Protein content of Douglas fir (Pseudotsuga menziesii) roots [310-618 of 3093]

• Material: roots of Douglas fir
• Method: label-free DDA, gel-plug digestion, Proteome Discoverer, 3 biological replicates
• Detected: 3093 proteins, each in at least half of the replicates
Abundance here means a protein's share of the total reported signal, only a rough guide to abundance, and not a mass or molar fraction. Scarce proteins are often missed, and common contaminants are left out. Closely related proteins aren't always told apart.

PSME_00016191-RA (sulfite reductase): 690 ppm; PSME_00006683-RA (caffeic acid 3-O-methyltransferase): 680 ppm; PSME_00015545-RA (elongation factor Tu, mitochondrial-like isoform X1): 680 ppm; PSME_00046573-RA (probable pectinesterase 53): 680 ppm; KRHB5_HUMAN: 680 ppm; PSME_00043453-RA (nuclear transport factor 2): 680 ppm; PSME_00008453-RA (heat shock 70 kDa protein-like): 670 ppm; PSME_00006320-RA (glutathione reductase, cytosolic): 670 ppm; PSME_00020557-RA (sucrase-related family protein): 670 ppm; PSME_00031787-RA (bifunctional 3-dehydroquinate dehydratase/shikimate dehydrogenase, chloroplastic isoform X1): 670 ppm; PSME_00049163-RA (glycine-rich RNA-binding protein blt801-like): 670 ppm; PSME_00034257-RA (UDP-glycosyltransferase 86A1-like): 670 ppm; PSME_00023768-RA: 670 ppm; PSME_00006653-RA (3-ketoacyl-CoA thiolase 2, peroxisomal isoform X1): 660 ppm.
PSME_00020981-RA (fumarate hydratase 1, mitochondrial): 660 ppm; PSME_00038261-RA (peroxidase 12): 660 ppm; PSME_00031011-RA (ribulose bisphosphate carboxylase small chain, chloroplastic-like): 660 ppm; PSME_00025168-RA (upstream activation factor subunit UAF30-like): 660 ppm; PSME_00012389-RA (phosphomannomutase-like isoform X2): 650 ppm; PSME_00005544-RA (TCP-1/cpn60 chaperonin family protein): 650 ppm; PSME_00034333-RA (leucine aminopeptidase 1-like): 650 ppm; PSME_00023043-RA (monodehydroascorbate reductase): 650 ppm; PSME_00027175-RA (hydroxymethylglutaryl-CoA synthase-like isoform X2): 650 ppm; PSME_00016527-RA (villin-3): 650 ppm; PSME_00007892-RA (3-hydroxyisobutyryl-CoA hydrolase-like protein 3, mitochondrial): 640 ppm; PSME_00054694-RA (probable inactive receptor kinase At1g48480): 640 ppm; PSME_00014881-RA (plasma membrane-associated cation-binding protein 1): 640 ppm; PSME_00009823-RA (UDP-glycosyltransferase 74F2-like): 640 ppm.
PSME_00000126-RA (methylmalonate-semialdehyde dehydrogenase): 640 ppm; PSME_00023734-RA (T-complex protein 1 subunit delta-like): 640 ppm; PSME_00031044-RA (dnaJ protein homolog 2-like): 630 ppm; PSME_00031028-RA (UDP-glucuronic acid decarboxylase 2-like): 630 ppm; PSME_00020105-RA (dynamin-related protein 5A): 630 ppm; PSME_00001196-RA (proteasome subunit beta type-5): 630 ppm; PSME_00016703-RA (ran-binding protein 1 homolog b): 630 ppm; PSME_00005860-RA (eukaryotic peptide chain release factor GTP-binding subunit, putative): 630 ppm; PSME_00000532-RA (ketol-acid reductoisomerase, chloroplastic): 620 ppm; PSME_00031639-RA (zinc finger CCCH domain-containing protein 14-like): 620 ppm; PSME_00038947-RA (chalcone--flavonone isomerase isoform X1): 620 ppm; PSME_00054428-RA (proteasome subunit alpha type-1-B): 620 ppm; PSME_00044840-RA (extensin-2 isoform X1): 620 ppm; PSME_00041868-RA (LIM domain-containing protein WLIM2b isoform X1): 610 ppm.
PSME_00025101-RA (S-adenosylmethionine synthase 1): 610 ppm; PSME_00037865-RA (endo-1,3): 610 ppm; PSME_00000788-RA: 610 ppm; PSME_00003916-RA (26S protease regulatory subunit 8 homolog A): 600 ppm; PSME_00006535-RA: 600 ppm; PSME_00033349-RA (ribosomal protein L7Ae/L30e/S12e/Gadd45 family protein): 600 ppm; PSME_00000537-RA (ruBisCO large subunit-binding protein subunit alpha isoform X1): 600 ppm; PSME_00005308-RA (histone deacetylase HDT2-like): 600 ppm; PSME_00000764-RA (carbamoyl-phosphate synthase large chain, chloroplastic-like): 600 ppm; PSME_00028723-RA (polyadenylate-binding protein 5): 590 ppm; PSME_00021635-RA (Peroxidase superfamily protein): 590 ppm; PSME_00011759-RA (histone H3.3-like): 590 ppm; PSME_00016824-RA (putative heterogeneous nuclear ribonucleoprotein A1-like 3): 590 ppm; PSME_00016707-RA (ubiquitin-activating enzyme E1 2): 590 ppm.
PSME_00014493-RA (annexin D1-like): 590 ppm; PSME_00002215-RA (clathrin light chain 2): 590 ppm; PSME_00055339-RA (probable glutathione S-transferase): 590 ppm; PSME_00010968-RA (T-complex protein 1 subunit gamma): 590 ppm; PSME_00004353-RA (ATP-dependent 6-phosphofructokinase 5, chloroplastic-like isoform X1): 590 ppm; PSME_00005491-RA (ubiquitin carboxyl-terminal hydrolase 6): 590 ppm; PSME_00023537-RA (14 kDa zinc-binding protein): 580 ppm; PSME_00015601-RA (hexokinase-2-like): 580 ppm; PSME_00037997-RA (Multiprotein bridging factor 1B): 580 ppm; PSME_00047708-RA (universal stress protein A-like protein): 580 ppm; PSME_00017878-RA (KH domain-containing protein At5g56140 isoform X1): 580 ppm; PSME_00056062-RA (probable rhamnose biosynthetic enzyme 1): 580 ppm; PSME_00006791-RA (non-symbiotic hemoglobin, putative): 580 ppm; PSME_00040085-RA (NADP-dependent D-sorbitol-6-phosphate dehydrogenase): 580 ppm.
PSME_00002552-RA (universal stress protein A-like protein): 580 ppm; PSME_00005953-RA (serine hydroxymethyltransferase, mitochondrial): 570 ppm; PSME_00033145-RA (40S ribosomal protein S15 isoform X2): 570 ppm; PSME_00040253-RA: 570 ppm; PSME_00001574-RA (Tubulin beta-1 chain): 570 ppm; PSME_00002140-RA (actin): 570 ppm; PSME_00016010-RA (phosphoserine aminotransferase 1, chloroplastic-like): 560 ppm; PSME_00038361-RA (methyl-CpG-binding domain-containing protein 11-like): 560 ppm; PSME_00011076-RA (proteasome subunit alpha type-6): 560 ppm; PSME_00007302-RA (In2-1 protein): 560 ppm; PSME_00056689-RA (eukaryotic translation initiation factor 3 subunit G): 560 ppm; PSME_00018352-RA (tubulin beta chain): 550 ppm; PSME_00000594-RA (putative 4-hydroxy-4-methyl-2-oxoglutarate aldolase 2): 550 ppm; PSME_00037338-RA (BAHD family acyltransferase, clade V): 550 ppm.
PSME_00017932-RA (glutathione S-transferase U17): 550 ppm; PSME_00050777-RA (profilin-2): 550 ppm; PSME_00000452-RA (alcohol dehydrogenase class-3): 550 ppm; PSME_00001074-RA (alcohol dehydrogenase 1-like): 550 ppm; PSME_00024428-RA (E3 ubiquitin-protein ligase UPL2): 550 ppm; PSME_00007036-RA (serpin-ZX): 540 ppm; PSME_00000075-RA (alpha-mannosidase-like): 540 ppm; PSME_00013995-RA (Methylenetetrahydrofolate reductase family protein): 540 ppm; PSME_00049737-RA (actin): 540 ppm; PSME_00017647-RA (cysteine synthase, chloroplastic/chromoplastic-like isoform X1): 540 ppm; PSME_00006168-RA (Diphosphomevalonate decarboxylase): 540 ppm; PSME_00011553-RA (26S protease regulatory subunit 7): 530 ppm; PSME_00040861-RA (superoxide dismutase): 530 ppm; PSME_00017172-RA (probable aldo-keto reductase 1 isoform X3): 530 ppm.
PSME_00000620-RA (probable aldehyde dehydrogenase): 530 ppm; PSME_00004229-RA (ferredoxin-dependent glutamate synthase 1, chloroplastic/mitochondrial-like): 530 ppm; PSME_00047574-RA (40S ribosomal protein S21-2): 530 ppm; PSME_00035279-RA (bifunctional L-3-cyanoalanine synthase/cysteine synthase 2, mitochondrial isoform X1): 530 ppm; PSME_00053194-RA (phosphoserine aminotransferase 2, chloroplastic-like, partial): 530 ppm; PSME_00005372-RA (40S ribosomal protein S3a-like): 530 ppm; PSME_00015805-RA (enolase 1, chloroplastic): 530 ppm; PSME_00001072-RA (alcohol dehydrogenase-like): 520 ppm; PSME_00014230-RA (26S proteasome non-ATPase regulatory subunit 4 homolog): 520 ppm; PSME_00044960-RA (4-hydroxyphenylpyruvate dioxygenase): 520 ppm; PSME_00003121-RA (granule-bound starch synthase 1, chloroplastic/amyloplastic-like isoform X3): 520 ppm; PSME_00007531-RA (translationally-controlled tumor protein homolog): 520 ppm; PSME_00031570-RA (MLP-like protein 423): 520 ppm; PSME_00003734-RA (aldo-keto reductase family 4 member C9): 520 ppm.
PSME_00032340-RA (WEB family protein At5g55860): 520 ppm; PSME_00041230-RA (beta-xylosidase/alpha-L-arabinofuranosidase 2): 520 ppm; PSME_00017712-RA (peroxisomal fatty acid beta-oxidation multifunctional protein AIM1): 510 ppm; PSME_00007653-RA (40S ribosomal protein S19-3): 510 ppm; PSME_00034975-RA (enhanced disease susceptibility protein): 510 ppm; PSME_00019345-RA (LOW QUALITY PROTEIN: aconitate hydratase, cytoplasmic): 510 ppm; PSME_00012753-RA (latex abundant family protein): 510 ppm; PSME_00022126-RA (extradiol ring-cleavage dioxygenase-like): 510 ppm; PSME_00027910-RA (aldo-keto reductase, putative): 510 ppm; PSME_00055015-RA (6-phosphogluconate dehydrogenase, decarboxylating 1, chloroplastic-like isoform X3): 510 ppm; PSME_00030114-RA (peroxidase 12-like): 510 ppm; PSME_00030956-RA (cytosolic isocitrate dehydrogenase): 500 ppm; PSME_00022879-RA (myosin heavy chain, skeletal muscle): 500 ppm; PSME_00014828-RA (isocitrate dehydrogenase): 500 ppm.
PSME_00016621-RA (60S ribosomal protein L17-2-like isoform X1): 500 ppm; PSME_00050044-RA (thioredoxin H4-1): 500 ppm; PSME_00000400-RA (60S ribosomal protein L21-1): 500 ppm; PSME_00018671-RA (RNA-binding family protein isoform 1): 500 ppm; PSME_00007668-RA (S-formylglutathione hydrolase): 500 ppm; PSME_00005924-RA (peroxidase A2-like): 500 ppm; PSME_00041840-RA (serine hydroxymethyltransferase 4): 500 ppm; PSME_00008547-RA (LOW QUALITY PROTEIN: anthocyanidin 3-O-glucosyltransferase 2-like): 500 ppm; PSME_00008062-RA (actin-depolymerizing factor 7-like): 490 ppm; PSME_00043024-RA (isoflavone reductase-like protein): 490 ppm; PSME_00055567-RA (ruvB-like 2): 490 ppm; PSME_00054279-RA (pathogenesis-related protein PR-4-like): 490 ppm; PSME_00005438-RA (60S ribosomal protein L17-2): 490 ppm; PSME_00022451-RA (adenosylhomocysteinase): 480 ppm.
PSME_00045033-RA (tubulin alpha-3 chain-like): 480 ppm; PSME_00016306-RA (40S ribosomal protein S19-3): 480 ppm; PSME_00014971-RA (probable voltage-gated potassium channel subunit beta): 480 ppm; PSME_00032683-RA (CO(2)-response secreted protease-like): 480 ppm; PSME_00010234-RA (citrate synthase, mitochondrial): 480 ppm; PSME_00033236-RA (NADH dehydrogenase): 480 ppm; PSME_00038357-RA (peroxidase 55-like): 480 ppm; PSME_00012000-RA (dihydroflavonol-4-reductase): 480 ppm; PSME_00014265-RA (dnaJ protein ERDJ3B-like isoform X2): 480 ppm; PSME_00007776-RA (protein disulfide isomerase-like protein): 480 ppm; PSME_00051096-RA: 480 ppm; PSME_00020689-RA (lysosomal beta glucosidase): 470 ppm; PSME_00002680-RA (hydroquinone glucosyltransferase-like): 470 ppm; PSME_00011671-RA (exportin-7 isoform X1): 470 ppm.
PSME_00003130-RA (stem-specific protein TSJT1-like): 470 ppm; PSME_00006284-RA (E3 ubiquitin-protein ligase UPL1-like): 470 ppm; PSME_00044223-RA (cinnamoyl-CoA reductase 1): 470 ppm; PSME_00005755-RA (epidermis-specific secreted glycoprotein EP1): 470 ppm; PSME_00011156-RA (peroxisomal fatty acid beta-oxidation multifunctional protein MFP2): 470 ppm; PSME_00025250-RA (lysM and putative peptidoglycan-binding domain-containing protein 2-like isoform X2): 470 ppm; PSME_00013579-RA (DEAD-box ATP-dependent RNA helicase 56): 470 ppm; PSME_00022513-RA (pectinesterase): 460 ppm; PSME_00006022-RA (uncharacterized methyltransferase At2g41040, chloroplastic): 460 ppm; PSME_00021059-RA (glucose-6-phosphate isomerase 1, chloroplastic): 460 ppm; PSME_00041799-RA (LOW QUALITY PROTEIN: glutamate decarboxylase): 460 ppm; PSME_00047616-RA (glutaredoxin): 460 ppm; PSME_00029276-RA (cysteine proteinase RD19a-like): 460 ppm; PSME_00000923-RA (biotin carboxylase 1, chloroplastic): 460 ppm.
PSME_00051045-RA (aspartate aminotransferase, chloroplastic isoform X1): 460 ppm; PSME_00010533-RA (60S ribosomal protein L18-2-like): 460 ppm; PSME_00020277-RA (ATP synthase subunit O, mitochondrial-like): 460 ppm; PSME_00035895-RA (isocitrate dehydrogenase): 460 ppm; PSME_00015659-RA (dihydrolipoyl dehydrogenase 2, chloroplastic): 450 ppm; PSME_00019526-RA (selenium-binding protein 1): 450 ppm; PSME_00023409-RA (argininosuccinate synthase, chloroplastic-like): 450 ppm; PSME_00036022-RA (ras-related protein RABA2a): 450 ppm; PSME_00055637-RA (heat shock protein, putative): 450 ppm; PSME_00001882-RA (chloroplast stem-loop binding protein of 41 kDa b, chloroplastic isoform X2): 440 ppm; PSME_00000183-RA (eukaryotic translation initiation factor 2 subunit 3-like): 440 ppm; PSME_00002235-RA (RNA-binding protein Nova-1 isoform X2): 440 ppm; PSME_00000112-RA (oligouridylate-binding protein 1-like isoform X2): 440 ppm; PSME_00032798-RA (small nuclear ribonucleoprotein Sm D3-like): 440 ppm.
PSME_00016793-RA (T-complex protein 1 subunit alpha): 440 ppm; PSME_00014829-RA (isocitrate dehydrogenase): 440 ppm; PSME_00003145-RA (60S ribosomal protein L4): 440 ppm; PSME_00018861-RA (T-complex protein 1 subunit theta-like): 440 ppm; PSME_00014005-RA (RNA-binding family protein): 440 ppm; PSME_00002972-RA (plasma membrane-associated cation-binding protein 1): 440 ppm; PSME_00029619-RA (poly(rC)-binding protein 1-like): 440 ppm; PSME_00034312-RA (putative phosphatidylglycerol/phosphatidylinositol transfer protein DDB_G0282179): 440 ppm; PSME_00002432-RA (ATPase family AAA domain-containing protein 3-like): 440 ppm; PSME_00009653-RA (acetyl-CoA carboxylase 1-like): 440 ppm; PSME_00045591-RA (basic blue protein-like): 440 ppm; PSME_00021528-RA (cytochrome b5): 440 ppm; PSME_00001649-RA (vesicle-fusing ATPase-like isoform X1): 440 ppm; PSME_00002971-RA (lysine--tRNA ligase-like isoform X1): 430 ppm.
PSME_00016131-RA (probable rhamnose biosynthetic enzyme 1): 430 ppm; PSME_00032422-RA (calreticulin isoform X2): 430 ppm; PSME_00006943-RA (caffeoyl-CoA O-methyltransferase 1): 430 ppm; PSME_00046202-RA (histone H2A variant): 430 ppm; PSME_00055987-RA (putative GDP-L-fucose synthase 2): 430 ppm; PSME_00002692-RA (L-ascorbate oxidase homolog): 430 ppm; PSME_00040896-RA (NADH dehydrogenase): 420 ppm; PSME_00041121-RA (bifunctional aspartokinase/homoserine dehydrogenase 1, chloroplastic-like): 420 ppm; PSME_00015628-RA (60S ribosomal protein L27-3): 420 ppm; PSME_00007301-RA (60S ribosomal protein L35a-3-like): 420 ppm; PSME_00031612-RA (uninformative): 420 ppm; PSME_00051006-RA (24-methylene lophenol C-24 methyltransferase): 420 ppm; PSME_00026950-RA (acetyl-CoA acetyltransferase, cytosolic 1): 420 ppm; PSME_00016282-RA (FAM10 family protein At4g22670): 410 ppm.
PSME_00030113-RA (peroxidase 12): 410 ppm; PSME_00021428-RA (putative dihydroxy-acid dehydratase, mitochondrial): 410 ppm; PSME_00019291-RA (3-isopropylmalate dehydratase, small subunit): 410 ppm; PSME_00011002-RA (26S proteasome non-ATPase regulatory subunit 2 homolog A): 410 ppm; PSME_00001215-RA (casein kinase II subunit alpha-like isoform X2): 410 ppm; PSME_00002003-RA (soluble inorganic pyrophosphatase 6, chloroplastic-like): 410 ppm; PSME_00021535-RA (aspartate-semialdehyde dehydrogenase): 410 ppm; PSME_00025127-RA (spermidine synthase 1): 400 ppm; PSME_00047423-RA (auxin-repressed 12.5 kDa protein-like): 400 ppm; PSME_00008213-RA (histone H2A.1): 400 ppm; PSME_00002449-RA (60S ribosomal protein L7-2): 400 ppm; PSME_00044523-RA (protein COBRA-like isoform X1): 400 ppm; PSME_00022639-RA (Tubulin beta-1 chain): 400 ppm; PSME_00002466-RA (acetylornithine deacetylase-like): 400 ppm.
PSME_00005640-RA (glutathione peroxidase, putative): 400 ppm; PSME_00014860-RA (gamma-glutamyltranspeptidase 3 isoform X2): 400 ppm; PSME_00006679-RA (alcohol dehydrogenase class-3-like): 400 ppm; PSME_00009208-RA (serine--tRNA ligase isoform X2): 400 ppm; PSME_00030103-RA (naringenin,2-oxoglutarate 3-dioxygenase-like): 400 ppm; PSME_00005541-RA (14-3-3-like protein D): 390 ppm; PSME_00025180-RA (ATP synthase subunit beta vacuolar, putative): 390 ppm; PSME_00016881-RA (40S ribosomal protein S3a-like): 390 ppm; PSME_00038635-RA (TOM1-like protein 2): 390 ppm; PSME_00022177-RA (4-coumarate--CoA ligase 2 isoform X1): 390 ppm; PSME_00015642-RA (staphylococcal nuclease domain-containing protein 1): 390 ppm; PSME_00046711-RA (glyoxylate/succinic semialdehyde reductase 1): 390 ppm; PSME_00001605-RA (40S ribosomal protein S8-like): 390 ppm; PSME_00016171-RA (probable RNA-binding protein 46): 390 ppm.
PSME_00020416-RA (purple acid phosphatase 23): 390 ppm; PSME_00042228-RA (granule-bound starch synthase 1, chloroplastic/amyloplastic-like isoform X3): 390 ppm; PSME_00013626-RA (Coatomer subunit delta): 390 ppm; PSME_00019732-RA (UF642 l-GalL-responsive protein 1): 380 ppm; PSME_00037418-RA (mavicyanin): 380 ppm; PSME_00018627-RA (lactoylglutathione lyase isoform X1): 380 ppm; PSME_00029905-RA (bifunctional aspartate aminotransferase and glutamate/aspartate-prephenate aminotransferase): 380 ppm; PSME_00047699-RA (probable sarcosine oxidase): 380 ppm; PSME_00035333-RA (NADH--cytochrome b5 reductase 1-like): 380 ppm; PSME_00032099-RA (catalase isozyme 1-like): 380 ppm; PSME_00040532-RA (IAP-like protein 1 isoform 5): 380 ppm; PSME_00015352-RA (proteasome subunit alpha): 370 ppm; PSME_00003830-RA: 370 ppm; PSME_00047906-RA (ferredoxin--NADP reductase, putative): 370 ppm.
PSME_00029779-RA (vacuolar-sorting receptor 3): 370 ppm; PSME_00040445-RA (poly(rC)-binding protein 4): 370 ppm; PSME_00037360-RA (60S ribosomal protein L10a-1-like): 370 ppm; PSME_00022125-RA (12-oxophytodienoate reductase 2-like isoform X1): 370 ppm; PSME_00033087-RA (outer envelope pore protein 24A, chloroplastic-like): 370 ppm; PSME_00019769-RA (26S protease regulatory subunit 6A homolog A): 370 ppm; PSME_00013746-RA (Vesicle-associated membrane protein 726 isoform 2): 370 ppm; PSME_00045450-RA (Ferredoxin-related): 370 ppm; PSME_00011517-RA (protein ROOT HAIR DEFECTIVE 3 homolog 1): 370 ppm; PSME_00004179-RA (coiled-coil domain-containing protein 18-like): 360 ppm; PSME_00036731-RA (purple acid phosphatase 4-like): 360 ppm; PSME_00023024-RA (protein BOBBER 1): 360 ppm; PSME_00014556-RA (elongation factor 1-alpha isoform 1): 360 ppm; PSME_00010236-RA (probable glutathione S-transferase): 360 ppm.
PSME_00028715-RA (prohibitin-1, mitochondrial): 360 ppm; PSME_00055509-RA (blue copper protein-like): 360 ppm; PSME_00036457-RA (diaminopimelate decarboxylase 2, chloroplastic-like): 360 ppm; PSME_00056457-RA: 360 ppm; PSME_00009588-RA (acyl-CoA-binding domain-containing protein 4-like isoform X2): 360 ppm; PSME_00045008-RA (2-methylene-furan-3-one reductase-like): 360 ppm; PSME_00020215-RA (6-phosphogluconate dehydrogenase, decarboxylating 1, chloroplastic-like isoform X3): 360 ppm; PSME_00023993-RA (Ras-related protein RABE1c): 360 ppm; PSME_00004099-RA (cytochrome c oxidase subunit 5b-2, mitochondrial): 350 ppm; PSME_00046146-RA (tryptophan synthase beta chain 1): 350 ppm; PSME_00004400-RA (expansin-like A1): 350 ppm; PSME_00008600-RA (glucosidase 2 subunit beta isoform X1): 350 ppm; PSME_00003492-RA (polyadenylate-binding protein 2): 350 ppm; PSME_00011716-RA (phenylalanine ammonia-lyase): 350 ppm.
PSME_00014843-RA (SKP1-like protein 1A): 350 ppm; PSME_00033267-RA (probable methionine--tRNA ligase isoform X4): 350 ppm; PSME_00026624-RA (Stearoy-ACP desaturase): 350 ppm; PSME_00043823-RA (mavicyanin-like): 350 ppm; PSME_00037845-RA (leucoanthocyanidin dioxygenase): 350 ppm; PSME_00037362-RA (26S proteasome regulatory subunit 4 homolog A): 350 ppm; PSME_00040846-RA (2-oxoacid-dependent dioxygenase): 350 ppm; PSME_00012237-RA (NADPH--cytochrome P450 reductase-like): 340 ppm; PSME_00002089-RA (heat shock protein 83-like): 340 ppm; PSME_00021737-RA (Mercaptopyruvate sulfurtransferase 1 isoform 3): 340 ppm; PSME_00049325-RA (protein SRG1-like): 340 ppm; PSME_00012606-RA (NAP1-related protein 2-like): 340 ppm; PSME_00018456-RA (T-complex protein 1 subunit beta): 340 ppm; PSME_00044851-RA (isoflavone reductase-like protein): 340 ppm.
PSME_00043019-RA (probable glycerol-3-phosphate dehydrogenase): 340 ppm; PSME_00005678-RA (alpha-galactosidase): 340 ppm; PSME_00017519-RA (importin-5): 330 ppm; PSME_00035171-RA (probable UMP/CMP kinase 3 isoform X1): 330 ppm; PSME_00031000-RA (chalcone synthase 1): 330 ppm; PSME_00037505-RA (translocon-associated protein subunit alpha-like): 330 ppm; PSME_00000258-RA (60S ribosomal protein L14-1): 330 ppm; PSME_00023262-RA (V-type proton ATPase subunit E): 330 ppm; PSME_00022411-RA (not_annotated): 330 ppm; PSME_00018830-RA (L-ascorbate oxidase homolog): 330 ppm; PSME_00006612-RA (polypyrimidine tract-binding protein homolog 3-like isoform X1): 330 ppm; PSME_00024920-RA (IAA-amino acid hydrolase ILR1-like 6): 330 ppm; PSME_00004775-RA (peptide methionine sulfoxide reductase A1-like): 330 ppm; PSME_00037003-RA (leucoanthocyanidin dioxygenase): 330 ppm.
PSME_00027296-RA (ATP-dependent Clp protease proteolytic subunit 5, chloroplastic-like isoform X1): 330 ppm.